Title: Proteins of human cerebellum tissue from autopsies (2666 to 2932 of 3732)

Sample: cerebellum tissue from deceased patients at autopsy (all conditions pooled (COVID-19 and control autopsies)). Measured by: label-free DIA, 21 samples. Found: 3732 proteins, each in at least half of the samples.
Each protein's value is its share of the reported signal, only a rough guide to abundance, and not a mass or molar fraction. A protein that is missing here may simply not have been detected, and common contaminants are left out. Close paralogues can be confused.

ABCB8 (Mitochondrial potassium channel ATP-binding subunit): 15 ppm; CYRIA (CYFIP-related Rac1 interactor A): 15 ppm; ARHGAP21 (Rho GTPase-activating protein 21): 15 ppm; CSNK1A1 (Casein kinase I isoform alpha): 15 ppm; ZYG11B (Protein zyg-11 homolog B): 15 ppm; GCN1 (Stalled ribosome sensor GCN1): 15 ppm; CAPN5 (Calpain-5): 15 ppm, detected in 20 of 21; CLVS2 (Clavesin-2): 15 ppm; ADGRL1 (Adhesion G protein-coupled receptor L1): 15 ppm; VTI1A (Vesicle transport through interaction with t-SNAREs homolog 1A): 14 ppm, detected in 19 of 21; CAVIN2 (Caveolae-associated protein 2): 14 ppm; YTHDF1 (YTH domain-containing family protein 1): 14 ppm; BCAP29 (B-cell receptor-associated protein 29): 14 ppm; ACP2 (Lysosomal acid phosphatase): 14 ppm; CPT2 (Carnitine O-palmitoyltransferase 2, mitochondrial): 14 ppm; P2RX7 (P2X purinoceptor 7): 14 ppm, detected in 20 of 21; DHX29 (ATP-dependent RNA helicase DHX29): 14 ppm; GIPC1 (PDZ domain-containing protein GIPC1): 14 ppm; PELO (Protein pelota homolog): 14 ppm; LRRC40 (Leucine-rich repeat-containing protein 40): 14 ppm; GPR107 (Protein GPR107): 14 ppm, detected in 17 of 21; CLSTN3 (Calsyntenin-3): 14 ppm, detected in 15 of 21; SPATA20 (Spermatogenesis-associated protein 20): 14 ppm; ATPAF1 (ATP synthase mitochondrial F1 complex assembly factor 1): 14 ppm; COPS8 (COP9 signalosome complex subunit 8): 14 ppm; EIF5B (Eukaryotic translation initiation factor 5B): 14 ppm; DRG2 (Developmentally-regulated GTP-binding protein 2): 14 ppm; ACACA (Acetyl-CoA carboxylase 1): 14 ppm; ATG2B (Autophagy-related protein 2 homolog B): 14 ppm; NRBP2 (Nuclear receptor-binding protein 2): 14 ppm, detected in 19 of 21.
MON2 (Protein MON2 homolog): 14 ppm; IFIT1 (Antiviral innate immune response effector IFIT1): 14 ppm; WASHC4 (WASH complex subunit 4): 14 ppm; CCDC91 (Coiled-coil domain-containing protein 91): 14 ppm, detected in 17 of 21; GNG5 (Guanine nucleotide-binding protein G(I)/G(S)/G(O) subunit gamma-5): 14 ppm; SLC25A24 (Mitochondrial adenyl nucleotide antiporter SLC25A24): 14 ppm, detected in 14 of 21; ITIH1 (Inter-alpha-trypsin inhibitor heavy chain H1): 14 ppm, detected in 16 of 21; SORBS1 (Sorbin and SH3 domain-containing protein 1): 14 ppm; ZC3H18 (Zinc finger CCCH domain-containing protein 18): 14 ppm; SEMA7A (Semaphorin-7A): 14 ppm; TCOF1 (Treacle protein): 14 ppm, detected in 20 of 21; ANKH (Mineralization regulator ANKH): 14 ppm, detected in 20 of 21; CACNA1A (Voltage-dependent P/Q-type calcium channel subunit alpha-1A): 14 ppm; GAA (Lysosomal alpha-glucosidase): 14 ppm; AIG1 (Androgen-induced gene 1 protein): 14 ppm, detected in 17 of 21; LXN (Latexin): 14 ppm, detected in 19 of 21; MRPL22 (Large ribosomal subunit protein uL22m): 14 ppm; PPP4R3A (Serine/threonine-protein phosphatase 4 regulatory subunit 3A): 14 ppm; TDRKH (Tudor and KH domain-containing protein): 14 ppm; COPS7B (COP9 signalosome complex subunit 7b): 14 ppm; PCK2 (Phosphoenolpyruvate carboxykinase [GTP], mitochondrial): 14 ppm, detected in 20 of 21; DGKG (Diacylglycerol kinase gamma): 14 ppm; TMEM41B (Transmembrane protein 41B): 14 ppm; LSM12 (Protein LSM12): 14 ppm; KYAT1 (Kynurenine--oxoglutarate transaminase 1): 14 ppm; EIF3F (Eukaryotic translation initiation factor 3 subunit F): 14 ppm, detected in 20 of 21; PPP6R2 (Serine/threonine-protein phosphatase 6 regulatory subunit 2): 14 ppm, detected in 20 of 21; VPS8 (Vacuolar protein sorting-associated protein 8 homolog): 14 ppm; CAMK1/CAMK1D (Calcium/calmodulin-dependent protein kinase type 1): 14 ppm; POLR2H (DNA-directed RNA polymerases I, II, and III subunit RPABC3): 14 ppm.
ITGA7 (Integrin alpha-7): 14 ppm; MTARC2 (Mitochondrial amidoxime reducing component 2): 14 ppm, detected in 20 of 21; PRKG1 (cGMP-dependent protein kinase 1): 14 ppm; SMARCB1 (SWI/SNF-related matrix-associated actin-dependent regulator of chromatin subfamily B member 1): 14 ppm, detected in 18 of 21; PSD2 (PH and SEC7 domain-containing protein 2): 13 ppm; CALCOCO1 (Calcium-binding and coiled-coil domain-containing protein 1): 13 ppm; RER1 (Protein RER1): 13 ppm; ADAM11 (Disintegrin and metalloproteinase domain-containing protein 11): 13 ppm; TRIM46 (Tripartite motif-containing protein 46): 13 ppm, detected in 20 of 21; OPLAH (5-oxoprolinase): 13 ppm; RABGGTB (Geranylgeranyl transferase type-2 subunit beta): 13 ppm; KPNA1 (Importin subunit alpha-5): 13 ppm; CPQ (Carboxypeptidase Q): 13 ppm; PTPN2 (Tyrosine-protein phosphatase non-receptor type 2): 13 ppm; FEN1 (Flap endonuclease 1): 13 ppm, detected in 20 of 21; SNX17 (Sorting nexin-17): 13 ppm; WDR45 (WD repeat domain phosphoinositide-interacting protein 4): 13 ppm; UBXN1 (UBX domain-containing protein 1): 13 ppm; KCNA1 (Potassium voltage-gated channel subfamily A member 1): 13 ppm; UCHL3 (Ubiquitin carboxyl-terminal hydrolase isozyme L3): 13 ppm; ISG15 (Ubiquitin-like protein ISG15): 13 ppm, detected in 17 of 21; VPS18 (Vacuolar protein sorting-associated protein 18 homolog): 13 ppm; TBC1D10B (TBC1 domain family member 10B): 13 ppm; FAF1 (FAS-associated factor 1): 13 ppm; TUSC3 (Dolichyl-diphosphooligosaccharide--protein glycosyltransferase subunit TUSC3): 13 ppm, detected in 18 of 21; THYN1 (Thymocyte nuclear protein 1): 13 ppm; NES (Nestin): 13 ppm; SEZ6L (Seizure 6-like protein): 13 ppm, detected in 20 of 21; TSFM (Elongation factor Ts, mitochondrial): 13 ppm; C1QB (Complement C1q subcomponent subunit B): 13 ppm, detected in 20 of 21.
MYH11 (Myosin-11): 13 ppm, detected in 20 of 21; TRAPPC9 (Trafficking protein particle complex subunit 9): 13 ppm; GET4 (Golgi to ER traffic protein 4 homolog): 13 ppm; BCL2L13 (Bcl-2-like protein 13): 13 ppm; ADAM23 (Disintegrin and metalloproteinase domain-containing protein 23): 13 ppm; ARFIP2 (Arfaptin-2): 13 ppm; STX6 (Syntaxin-6): 13 ppm; MEF2D (Myocyte-specific enhancer factor 2D): 13 ppm; LDHD (Probable D-lactate dehydrogenase, mitochondrial): 13 ppm, detected in 16 of 21; CTPS1 (CTP synthase 1): 13 ppm, detected in 20 of 21; VKORC1L1 (Vitamin K epoxide reductase complex subunit 1-like protein 1): 13 ppm; PPCS (Phosphopantothenate--cysteine ligase): 13 ppm; SAP18 (Histone deacetylase complex subunit SAP18): 13 ppm; AP3M1 (AP-3 complex subunit mu-1): 13 ppm; ASPH (Aspartyl/asparaginyl beta-hydroxylase): 13 ppm; POLR2A (DNA-directed RNA polymerase II subunit RPB1): 13 ppm; NUDT2 (Bis(5'-nucleosyl)-tetraphosphatase [asymmetrical]): 13 ppm; GRIN2C (Glutamate receptor ionotropic, NMDA 2C): 13 ppm, detected in 19 of 21; EMC8 (ER membrane protein complex subunit 8): 13 ppm, detected in 20 of 21; HLCS (Biotin--protein ligase): 13 ppm, detected in 20 of 21; VCPIP1 (Deubiquitinating protein VCPIP1): 13 ppm; RDH13 (Retinol dehydrogenase 13): 13 ppm; SEPHS1 (Selenide, water dikinase 1): 13 ppm; KCNMA1 (Calcium-activated potassium channel subunit alpha-1): 13 ppm; SLC6A7 (Sodium-dependent proline transporter): 13 ppm; GRM3 (Metabotropic glutamate receptor 3): 13 ppm; CIAPIN1 (Anamorsin): 13 ppm; NUDT16L1 (Tudor-interacting repair regulator protein): 13 ppm; COQ5 (2-methoxy-6-polyprenyl-1,4-benzoquinol methylase, mitochondrial): 13 ppm; CHLSN (Protein cholesin): 13 ppm, detected in 16 of 21.
SCD (Stearoyl-CoA desaturase): 13 ppm; MMAB (Corrinoid adenosyltransferase MMAB): 13 ppm; APOA2 (Apolipoprotein A-II): 13 ppm, detected in 14 of 21; PGRMC2 (Membrane-associated progesterone receptor component 2): 13 ppm; PDCL (Phosducin-like protein): 13 ppm; NCOA7 (Nuclear receptor coactivator 7): 13 ppm; SEPTIN10 (Septin-10): 13 ppm, detected in 20 of 21; ACHE (Acetylcholinesterase): 13 ppm; SLC16A7 (Monocarboxylate transporter 2): 13 ppm; CIAO3 (Cytosolic iron-sulfur assembly component 3): 13 ppm; NT5DC2 (5'-nucleotidase domain-containing protein 2): 13 ppm, detected in 17 of 21; HMGCS1 (Hydroxymethylglutaryl-CoA synthase, cytoplasmic): 13 ppm, detected in 18 of 21; STX16 (Syntaxin-16): 12 ppm; PRKAR1B (cAMP-dependent protein kinase type I-beta regulatory subunit): 12 ppm, detected in 20 of 21; CRNKL1 (Crooked neck-like protein 1): 12 ppm; SMARCE1 (SWI/SNF-related matrix-associated actin-dependent regulator of chromatin subfamily E member 1): 12 ppm; DCN (Decorin): 12 ppm, detected in 17 of 21; FIBP (Acidic fibroblast growth factor intracellular-binding protein): 12 ppm, detected in 20 of 21; OTUD7B (OTU domain-containing protein 7B): 12 ppm; COQ7 (NADPH-dependent 3-demethoxyubiquinone 3-hydroxylase, mitochondrial): 12 ppm; HDAC11 (Histone deacetylase 11): 12 ppm, detected in 20 of 21; ACADS (Short-chain specific acyl-CoA dehydrogenase, mitochondrial): 12 ppm; PPP6C (Serine/threonine-protein phosphatase 6 catalytic subunit): 12 ppm; GALM (Galactose mutarotase): 12 ppm; HECTD3 (E3 ubiquitin-protein ligase HECTD3): 12 ppm; LGI2 (Leucine-rich repeat LGI family member 2): 12 ppm, detected in 18 of 21; CMPK2 (UMP-CMP kinase 2, mitochondrial): 12 ppm, detected in 18 of 21; FLNC (Filamin-C): 12 ppm; PFAS (Phosphoribosylformylglycinamidine synthase): 12 ppm; SPCS3 (Signal peptidase complex subunit 3): 12 ppm, detected in 17 of 21.
TTC9 (Tetratricopeptide repeat protein 9A): 12 ppm; SEC13 (Protein SEC13 homolog): 12 ppm, detected in 20 of 21; RAB3D (Ras-related protein Rab-3D): 12 ppm, detected in 19 of 21; PRPF40A (Pre-mRNA-processing factor 40 homolog A): 12 ppm; CDC42EP4 (Cdc42 effector protein 4): 12 ppm; TOMM22 (Mitochondrial import receptor subunit TOM22 homolog): 12 ppm; SRPRB (Signal recognition particle receptor subunit beta): 12 ppm; UNC119B (Protein unc-119 homolog B): 12 ppm, detected in 20 of 21; ACSBG1 (Long-chain-fatty-acid--CoA ligase ACSBG1): 12 ppm; CHMP7 (Charged multivesicular body protein 7): 12 ppm; SORT1 (Sortilin): 12 ppm; ZYX (Zyxin): 12 ppm, detected in 19 of 21; NEBL (Nebulette): 12 ppm; DISP2 (Protein dispatched homolog 2): 12 ppm, detected in 19 of 21; TBK1 (Serine/threonine-protein kinase TBK1): 12 ppm; CASKIN1 (Caskin-1): 12 ppm; HBS1L (HBS1-like protein): 12 ppm, detected in 20 of 21; RELA (Transcription factor p65): 12 ppm; LINGO3 (Leucine-rich repeat and immunoglobulin-like domain-containing nogo receptor-interacting protein 3): 12 ppm; TMEM47 (Transmembrane protein 47): 12 ppm; RALGAPA1 (Ral GTPase-activating protein subunit alpha-1): 12 ppm; EARS2 (Nondiscriminating glutamyl-tRNA synthetase EARS2, mitochondrial): 12 ppm, detected in 20 of 21; FCER1G (High affinity immunoglobulin epsilon receptor subunit gamma): 12 ppm, detected in 15 of 21; TNPO3 (Transportin-3): 12 ppm; PHKB (Phosphorylase b kinase regulatory subunit beta): 12 ppm; SHPK (Sedoheptulokinase): 12 ppm; YTHDC1 (YTH domain-containing protein 1): 12 ppm, detected in 19 of 21; RIC8A (Chaperone Ric-8A): 12 ppm; USP46 (Ubiquitin carboxyl-terminal hydrolase 46): 12 ppm; NDUFA6 (NADH dehydrogenase [ubiquinone] 1 alpha subcomplex subunit 6): 12 ppm, detected in 19 of 21.
IQSEC3 (IQ motif and SEC7 domain-containing protein 3): 12 ppm; CLPP (ATP-dependent Clp protease proteolytic subunit, mitochondrial): 12 ppm, detected in 19 of 21; SLC25A23 (Mitochondrial adenyl nucleotide antiporter SLC25A23): 12 ppm, detected in 17 of 21; TRIM25 (E3 ubiquitin/ISG15 ligase TRIM25): 12 ppm; SGCD (Delta-sarcoglycan): 12 ppm, detected in 20 of 21; TNPO2/TNPO1 (Transportin-2): 12 ppm, detected in 19 of 21; TRAPPC1 (Trafficking protein particle complex subunit 1): 12 ppm; AIFM3 (Apoptosis-inducing factor 3): 12 ppm, detected in 18 of 21; CDK11B/CDK11A (Cyclin-dependent kinase 11B): 12 ppm; LUC7L3 (Luc7-like protein 3): 12 ppm; LSS (Lanosterol synthase): 12 ppm; TRAPPC2L (Trafficking protein particle complex subunit 2-like protein): 12 ppm, detected in 12 of 21; GMPPA (Mannose-1-phosphate guanylyltransferase regulatory subunit alpha): 12 ppm; DYNLT3 (Dynein light chain Tctex-type 3): 11 ppm, detected in 20 of 21; BPNT2 (Golgi-resident adenosine 3',5'-bisphosphate 3'-phosphatase): 11 ppm; SEH1L (Nucleoporin SEH1): 11 ppm; CLCC1 (Chloride channel CLIC-like protein 1): 11 ppm; MTA1 (Metastasis-associated protein MTA1): 11 ppm; GYS1 (Glycogen [starch] synthase, muscle): 11 ppm; NIT2 (Omega-amidase NIT2): 11 ppm; AQR (RNA helicase aquarius): 11 ppm; XKR7 (XK-related protein 7): 11 ppm; CDS1 (Phosphatidate cytidylyltransferase 1): 11 ppm; PDPR (Pyruvate dehydrogenase phosphatase regulatory subunit, mitochondrial): 11 ppm; PCIF1 (mRNA (2'-O-methyladenosine-N(6)-)-methyltransferase): 11 ppm; PNN (Pinin): 11 ppm, detected in 20 of 21; KIFAP3 (Kinesin-associated protein 3): 11 ppm; UBFD1 (Ubiquitin domain-containing protein UBFD1): 11 ppm, detected in 19 of 21; DHCR7 (7-dehydrocholesterol reductase): 11 ppm; SART1 (U4/U6.U5 tri-snRNP-associated protein 1): 11 ppm, detected in 20 of 21.
SYT11 (Synaptotagmin-11): 11 ppm, detected in 20 of 21; CLIP3 (CAP-Gly domain-containing linker protein 3): 11 ppm; EPHX2 (Bifunctional epoxide hydrolase 2): 11 ppm, detected in 15 of 21; EPB41L5 (Band 4.1-like protein 5): 11 ppm; FBP1 (Fructose-1,6-bisphosphatase 1): 11 ppm, detected in 16 of 21; TAB1 (TGF-beta-activated kinase 1 and MAP3K7-binding protein 1): 11 ppm; PTBP2 (Polypyrimidine tract-binding protein 2): 11 ppm, detected in 19 of 21; ATG3 (Ubiquitin-like-conjugating enzyme ATG3): 11 ppm; TTLL12 (Tubulin--tyrosine ligase-like protein 12): 11 ppm; DDX42 (ATP-dependent RNA helicase DDX42): 11 ppm; AARS2 (Alanine--tRNA ligase, mitochondrial): 11 ppm; SIK3 (Serine/threonine-protein kinase SIK3): 11 ppm, detected in 20 of 21; MAGI2 (Membrane-associated guanylate kinase, WW and PDZ domain-containing protein 2): 11 ppm, detected in 19 of 21; CRELD1 (Protein disulfide isomerase CRELD1): 11 ppm, detected in 18 of 21; SCLY (Selenocysteine lyase): 11 ppm, detected in 15 of 21; WWOX (WW domain-containing oxidoreductase): 11 ppm, detected in 20 of 21; PITPNM3 (Membrane-associated phosphatidylinositol transfer protein 3): 11 ppm, detected in 20 of 21; SHANK2 (SH3 and multiple ankyrin repeat domains protein 2): 11 ppm, detected in 19 of 21; CCDC136 (Coiled-coil domain-containing protein 136): 11 ppm; VBP1 (Prefoldin subunit 3): 11 ppm; THNSL1 (Threonine synthase-like 1): 11 ppm; CAD (Multifunctional protein CAD): 11 ppm; TAOK1 (Serine/threonine-protein kinase TAO1): 11 ppm; PCYT1A (Choline-phosphate cytidylyltransferase A): 11 ppm, detected in 20 of 21; CSNK1D/CSNK1E (Casein kinase I isoform delta): 11 ppm; UQCC1 (Ubiquinol-cytochrome c reductase complex assembly factor 1): 11 ppm; CAMSAP3 (Calmodulin-regulated spectrin-associated protein 3): 11 ppm; LIMCH1 (LIM and calponin homology domains-containing protein 1): 11 ppm; SMIM13 (Small integral membrane protein 13): 11 ppm; CLIP1 (CAP-Gly domain-containing linker protein 1): 11 ppm.
SLMAP (Sarcolemmal membrane-associated protein): 11 ppm, detected in 13 of 21; NARS2 (Asparaginyl-tRNA synthetase): 10 ppm, detected in 19 of 21; KIT (Mast/stem cell growth factor receptor Kit): 10 ppm; AMT (Aminomethyltransferase, mitochondrial): 10 ppm; EDNRB (Endothelin receptor type B): 10 ppm, detected in 19 of 21; PLPBP (Pyridoxal phosphate homeostasis protein): 10 ppm, detected in 18 of 21; MOB1B/MOB1A (MOB kinase activator 1B): 10 ppm; MSI2 (RNA-binding protein Musashi homolog 2): 10 ppm, detected in 20 of 21; STRADA (STE20-related kinase adapter protein alpha): 10 ppm; DOCK9 (Dedicator of cytokinesis protein 9): 10 ppm; NUP107 (Nuclear pore complex protein Nup107): 10 ppm, detected in 20 of 21; CLUH (Clustered mitochondria protein homolog): 10 ppm, detected in 20 of 21; DAAM1 (Disheveled-associated activator of morphogenesis 1): 10 ppm; TFRC (Transferrin receptor protein 1): 10 ppm; RNF40 (E3 ubiquitin-protein ligase BRE1B): 10 ppm; ARHGAP23 (Rho GTPase-activating protein 23): 10 ppm; DHRS11 (Dehydrogenase/reductase SDR family member 11): 10 ppm, detected in 18 of 21; ABCD3 (ATP-binding cassette sub-family D member 3): 10 ppm; SCRN2 (Secernin-2): 10 ppm, detected in 18 of 21; GUCY1B1 (Guanylate cyclase soluble subunit beta-1): 10 ppm; MCF2L (Guanine nucleotide exchange factor DBS): 10 ppm; AHSG (Alpha-2-HS-glycoprotein): 10 ppm, detected in 17 of 21; GPSM1 (G-protein-signaling modulator 1): 10 ppm; ELP3 (Elongator complex protein 3): 10 ppm, detected in 19 of 21; PSMD9 (26S proteasome non-ATPase regulatory subunit 9): 10 ppm, detected in 18 of 21; ADSL (Adenylosuccinate lyase): 10 ppm, detected in 18 of 21; DHRS7B (Dehydrogenase/reductase SDR family member 7B): 10 ppm, detected in 18 of 21.